Mus musculus Sodium-dependent neutral amino acid transporter B(0)AT2 (Slc6a15)

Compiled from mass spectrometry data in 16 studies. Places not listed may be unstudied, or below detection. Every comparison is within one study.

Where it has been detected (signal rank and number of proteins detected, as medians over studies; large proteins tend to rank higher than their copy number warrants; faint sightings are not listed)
- cortex | #2300 of 6700 (1 study)
- dorsal root ganglion | #3600 of 7600 (2 studies, 1800 to 5400)
- cultured hippocampal neurons | #2900 of 4400 (1 study)
- cerebral cortex | #4100 of 7000 (1 study)
- hippocampal neurons | #5300 of 8000 (1 study)
- primary neurons | #6100 of 9200 (1 study)
- brain | #6400 of 9400 (3 studies, 1700 to 6600)
- kidney | #7100 of 11000 (1 study)

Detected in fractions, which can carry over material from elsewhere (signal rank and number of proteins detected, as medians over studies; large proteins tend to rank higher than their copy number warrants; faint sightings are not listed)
- hippocampus, synaptosomes | #1000 of 5000 (1 study)

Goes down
- 4 weeks vs 1 week of age — brain of C57BL/6J mice — 1.7-fold (n=9)

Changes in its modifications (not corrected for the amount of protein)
- S29 phosphorylation (Q8BG16): pilocarpine-induced status epilepticus vs mock treatment, both 4 h after, diazepam given to both — hippocampus of adult male C57BL/6N mice — 1.5-fold higher (n=4)
- S675 phosphorylation (Q8BG16): TrkC D240A;D242A knock-in vs wild type — cortex of 4-6 week-old mice — 1.5-fold higher (n=4)
- S675 phosphorylation (Q8BG16): TrkC D240A;D242A knock-in vs wild type — hippocampus of 4-week-old mice — 1.3-fold higher (n=4)
- S675 phosphorylation (Q8BG16): apoE4 vs apoE3 expression — isogenic mouse Neuro-2a cells expressing human apoE — 3.1-fold higher (n=3)
- S683+S686 phosphorylation (Q8BG16): TrkC D240A;D242A knock-in vs wild type — cortex of 4-6 week-old mice — 1.3-fold higher (n=4)
- S687 phosphorylation (Q8BG16): high KCl (56 mM, 5 min) vs low KCl (5.6 mM, 5 min) — cultured hippocampal neurons from mouse embryos (DIV21) — 1.7-fold lower (n=4)